## Protein content of extracellular vesicles from rat C6 glioma cells

Extracellular vesicles were collected from cultured rat C6 glioma cells, a chemically induced glioma line widely used as a brain tumour model. Some vesicle preparations were first incubated with trypsin/Lys-C for six hours, which strips exposed surface domains of membrane proteins. The vesicles were then recovered on a 10 kDa filter, and their proteins were extracted for proteomics. This list combines treated and untreated vesicles.

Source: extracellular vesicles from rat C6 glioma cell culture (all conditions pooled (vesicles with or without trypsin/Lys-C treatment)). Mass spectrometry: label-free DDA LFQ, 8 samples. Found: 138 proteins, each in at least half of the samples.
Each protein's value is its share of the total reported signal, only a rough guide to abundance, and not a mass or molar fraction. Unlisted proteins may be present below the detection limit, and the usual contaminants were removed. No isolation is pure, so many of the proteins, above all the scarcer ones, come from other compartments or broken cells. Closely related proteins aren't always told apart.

Gene name,Description,Abundance (ppm),Found in,Usual location
Lgals3bp,Galectin-3-binding protein,410000,8/8,secreted and extracellular space
Fn1,Fibronectin,280000,8/8,secreted and extracellular space
Mfge8,Lactadherin,68000,8/8,membrane and secreted
Vcan,Versican core protein,26000,8/8,secreted and extracellular space
Sdcbp,Syntenin-1,21000,8/8,cell junction and focal adhesion
Pdcd6ip,Programmed cell death 6-interacting protein,19000,8/8,cytoplasm and cytosol
Uba52/Rps27a/Ubb/…,Ubiquitin-ribosomal protein eL40 fusion protein,18000,8/8,cytoplasm and nucleus
Cd9,CD9 antigen,16000,8/8,cell membrane and membrane
H4c2,Histone H4,13000,8/8,nucleus and chromosome
Hspa8,Heat shock cognate 71 kDa protein,11000,8/8,cytoplasm and melanosome
Htra1,Serine protease HTRA1,8300,8/8,cell membrane and secreted
Cspg4,Chondroitin sulfate proteoglycan 4,7700,8/8,cell membrane and apical cell membrane
Ltbp1,Latent-transforming growth factor beta-binding protein 1,6200,8/8,secreted and extracellular space
Lamp1,Lysosome-associated membrane glycoprotein 1,5100,8/8,lysosome and endosome membrane
Fstl1,Follistatin-related protein 1,5000,8/8,secreted
H3-3b,Histone H3.1,4500,8/8,nucleus and chromosome
Mvp,Major vault protein,4200,8/8,cytoplasm and nucleus
Clu,Clusterin,4200,8/8,secreted and nucleus
Reln,Reelin,3900,8/8,secreted and extracellular space
H2aj/H2ac25/H2az1,Histone H2A.J,3500,8/8,nucleus and chromosome
Cd63,CD63 antigen,3400,8/8,cell membrane and lysosome
Actg1/Actb/Actg2/…,"Actin, cytoplasmic 2",3100,8/8,cytoplasm and cytoskeleton
Cd81,CD81 antigen,2900,6/8,cell membrane and basolateral cell membrane
Ptgfrn,Prostaglandin F2 receptor negative regulator,2800,8/8,endoplasmic reticulum and Golgi
Spp1,Osteopontin,2700,8/8,secreted
H2bc1,Histone H2B type 1,2700,8/8,nucleus and chromosome
Pcolce,Procollagen C-endopeptidase enhancer 1,2300,8/8,secreted
Col1a1,Collagen alpha-1(I) chain,2000,8/8,secreted and extracellular space
Fth1,Ferritin heavy chain,1900,8/8,cytoplasm and lysosome
Pkm,Pyruvate kinase PKM,1700,8/8,cytoplasm and nucleus
Cd82,CD82 antigen,1700,8/8,cell membrane
Grn,Progranulin,1400,8/8,secreted and lysosome
Anxa2,Annexin A2,1400,8/8,secreted and extracellular space
Ecm1,Extracellular matrix protein 1,1300,8/8,secreted and extracellular space
Sod3,Extracellular superoxide dismutase [Cu-Zn],1200,8/8,secreted and extracellular space
Penk,Proenkephalin-A,1200,8/8,secreted and cytoplasmic vesicle
C1s,Complement C1s subcomponent,1100,8/8,secreted and cell surface
Flot1,Flotillin-1,1000,8/8,cell membrane and endosome
Plscr3,Phospholipid scramblase 3,990,8/8,mitochondrion and nucleus
Rab7a,Ras-related protein Rab-7a,980,8/8,cytoplasmic vesicle and phagosome membrane
Itgb1,Integrin beta-1,960,8/8,cell membrane and cell projection
Gpc1,Glypican-1,940,7/8,cell membrane and endosome
Capn5,Calpain-5,910,8/8,
Ncam1,Neural cell adhesion molecule 1,890,8/8,cell membrane
Psap,Prosaposin,870,8/8,lysosome and secreted
Lamp2,Lysosome-associated membrane glycoprotein 2,870,7/8,lysosome and endosome membrane
Tsg101,Tumor susceptibility gene 101 protein,850,8/8,cytoplasm and early endosome membrane
Ggt1,Glutathione hydrolase 1 proenzyme,780,8/8,cell membrane
Flot2,Flotillin-2,730,8/8,membrane and endosome
Acan,Aggrecan core protein,710,7/8,secreted and extracellular space
Tmem106b,Transmembrane protein 106B,690,8/8,late endosome membrane and lysosome
Ldha,L-lactate dehydrogenase A chain,680,6/8,cytoplasm
Pttg1ip,Pituitary tumor-transforming gene 1 protein-interacting protein,660,8/8,cell membrane and cytoplasm
Bgn,Biglycan,660,7/8,secreted and extracellular space
Nucb1,Nucleobindin-1,520,5/8,Golgi and cytoplasm
Arl8b,ADP-ribosylation factor-like protein 8B,490,7/8,late endosome membrane and lysosome
Vps28,Vacuolar protein sorting-associated protein 28 homolog,470,7/8,cytoplasm and endosome
Myadm,Myeloid-associated differentiation marker,460,6/8,membrane
Gapdh/Gapdhs,Glyceraldehyde-3-phosphate dehydrogenase,430,7/8,cytoplasm and cytosol
Pip4p2,"Type 2 phosphatidylinositol 4,5-bisphosphate 4-phosphatase",430,8/8,late endosome membrane and lysosome
Serinc1,Serine incorporator 1,430,8/8,endoplasmic reticulum
Atp1a1/Atp1a3/Atp1a2,Sodium/potassium-transporting ATPase subunit alpha-1,410,6/8,cell membrane and basolateral cell membrane
Tgfb1,Transforming growth factor beta-1 proprotein,400,6/8,secreted and extracellular space
Timp2,Metalloproteinase inhibitor 2,400,7/8,secreted
Rac1,Ras-related C3 botulinum toxin substrate 1,390,6/8,cell membrane and melanosome
Rap1a/Rap1b,Ras-related protein Rap-1A,390,7/8,cell membrane and cytoplasm
Lgals1,Galectin-1,390,7/8,secreted and extracellular space
Rhoa,Transforming protein RhoA,380,7/8,cell membrane and cytoplasm
Adam10,Disintegrin and metalloproteinase domain-containing protein 10,380,6/8,cell membrane and Golgi
Cd44,CD44 antigen,350,6/8,cell membrane and cell projection
Psma5,Proteasome subunit alpha type-5,320,8/8,cytoplasm and nucleus
Hsp90ab1,Heat shock protein HSP 90-beta,310,6/8,cytoplasm and melanosome
Prdx1,Peroxiredoxin-1,300,6/8,cytoplasm
Slc44a1,Choline transporter-like protein 1,290,7/8,cell membrane and mitochondrion
Psmb6,Proteasome subunit beta type-6,250,5/8,cytoplasm and nucleus
Gnb2,Guanine nucleotide-binding protein G(I)/G(S)/G(T) subunit beta-2,230,6/8,cytoplasm and perinuclear region
Sdc1,Syndecan-1,230,7/8,membrane and secreted
Vim,Vimentin,230,7/8,cytoplasm and cytoskeleton
Csf1,Macrophage colony-stimulating factor 1,210,5/8,cell membrane and secreted
Sdc2,Syndecan-2,200,7/8,membrane
Efnb1,Ephrin-B1,190,6/8,cell membrane and membrane raft
Tmem106a,Transmembrane protein 106A,190,6/8,cell membrane
Ist1,IST1 homolog,190,5/8,cytoplasmic vesicle and cytoplasm
Cacna2d1,Voltage-dependent calcium channel subunit alpha-2/delta-1,190,7/8,membrane and cell membrane
Psmb1,Proteasome subunit beta type-1,180,5/8,cytoplasm and nucleus
Psmb7,Proteasome subunit beta type-7,180,6/8,cytoplasm and nucleus
Psma7,Proteasome subunit alpha type-7,170,5/8,cytoplasm and nucleus
Gnai3,Guanine nucleotide-binding protein G(i) subunit alpha-3,160,6/8,cytoplasm and cell membrane
Dnaja2,DnaJ homolog subfamily A member 2,160,6/8,membrane
Arf2/Arf1/Arf3/…,ADP-ribosylation factor 2,160,6/8,Golgi
Arrdc1,Arrestin domain-containing protein 1,160,6/8,cell membrane
Dnaja1,DnaJ homolog subfamily A member 1,150,6/8,membrane and cytoplasm
Slc7a5,Large neutral amino acids transporter small subunit 1,150,6/8,apical cell membrane and cell membrane
Psmb4,Proteasome subunit beta type-4,150,4/8,cytoplasm and nucleus
App,Amyloid-beta precursor protein,150,6/8,cell membrane and membrane
Kirrel1,Kin of IRRE-like protein 1,140,6/8,cell membrane
Eef1a1/Eef1a2,Elongation factor 1-alpha 1,140,5/8,cytoplasm and nucleus
Anxa1,Annexin A1,130,6/8,nucleus and cytoplasm
Slc3a2,Amino acid transporter heavy chain SLC3A2,130,6/8,apical cell membrane and cell membrane
Ftl1/Ripor2,Ferritin light chain 1,130,6/8,cytoplasmic vesicle and autophagosome
Rab5a,Ras-related protein Rab-5A,130,6/8,cell membrane and early endosome membrane
Plscr1,Phospholipid scramblase 1,120,6/8,cell membrane and nucleus
Psma6,Proteasome subunit alpha type-6,120,7/8,cytoplasm and nucleus
Ltbp2,Latent-transforming growth factor beta-binding protein 2,120,7/8,secreted and extracellular space
Hsp90aa1,Heat shock protein HSP 90-alpha,120,7/8,nucleus and cytoplasm
Nrp2,Neuropilin-2,120,6/8,membrane
Cp,Ceruloplasmin,120,6/8,secreted
Psmb2,Proteasome subunit beta type-2,110,4/8,cytoplasm and nucleus
Psma3,Proteasome subunit alpha type-3,110,5/8,cytoplasm and nucleus
Rras,Ras-related protein R-Ras,100,6/8,cell membrane
Bsg,Basigin,98,6/8,cell membrane and photoreceptor inner segment
Il1rl1,Interleukin-1 receptor-like 1,95,5/8,cell membrane and secreted
Cd151,CD151 antigen,95,6/8,cell membrane
Notch1,Neurogenic locus notch homolog protein 1,94,7/8,cell membrane and late endosome membrane
Slc2a1,"Solute carrier family 2, facilitated glucose transporter member 1",92,6/8,cell membrane and photoreceptor inner segment
Scarb2,Lysosome membrane protein 2,89,6/8,lysosome
Eef2,Elongation factor 2,87,5/8,cytoplasm and nucleus
Clstn1,Calsyntenin-1,78,6/8,postsynaptic cell membrane and endoplasmic reticulum
Anxa4,Annexin A4,77,6/8,zymogen granule membrane
Slc29a3,Equilibrative nucleoside transporter 3,76,7/8,lysosome and late endosome membrane
Calm3/Calm2/Calm1,Calmodulin-3,75,4/8,cytoplasm and cytoskeleton
RT1-Aw2,"RT1 class I histocompatibility antigen, AA alpha chain",74,5/8,membrane
Rab11a/Rab11b,Ras-related protein Rab-11A,73,6/8,cell membrane and endosome membrane
Cd14,Monocyte differentiation antigen CD14,69,6/8,cell membrane and secreted
Psmb10,Proteasome subunit beta type-10,68,4/8,cytoplasm and nucleus
Slc15a4,Solute carrier family 15 member 4,68,6/8,lysosome and endosome membrane
Rab2a,Ras-related protein Rab-2A,65,6/8,endoplasmic reticulum and melanosome
Notch2,Neurogenic locus notch homolog protein 2,64,6/8,cell membrane and nucleus
Ncstn,Nicastrin,63,5/8,membrane and cytoplasmic vesicle membrane
Cnp,"2',3'-cyclic-nucleotide 3'-phosphodiesterase",52,5/8,membrane and melanosome
Vcl,Vinculin,51,6/8,cell membrane and cell junction
Anxa6,Annexin A6,46,6/8,cytoplasm and melanosome
Macroh2a1,Core histone macro-H2A.1,44,5/8,nucleus and chromosome
Mvb12a,Multivesicular body subunit 12A,38,5/8,cytoplasm and cytoskeleton
Unc5b,Netrin receptor UNC5B,34,6/8,cell membrane and membrane raft
Atrn,Attractin,28,4/8,cell membrane and secreted
Atp5f1b,"ATP synthase F(1) complex catalytic subunit beta, mitochondrial",27,6/8,mitochondrion
Eef1g,Elongation factor 1-gamma,22,5/8,

Classic small-vesicle markers are prominent, including the tetraspanins CD9, CD63, CD81 and CD82, syntenin-1, ALIX (Pdcd6ip), TSG101 and both flotillins. The top of the list is led by secreted glycoproteins and matrix components such as galectin-3-binding protein, fibronectin, lactadherin and versican, which decorate or co-purify with vesicles. Because part of the material was protease-shaved, the outward-facing parts of surface proteins may be under-represented compared with intact vesicles.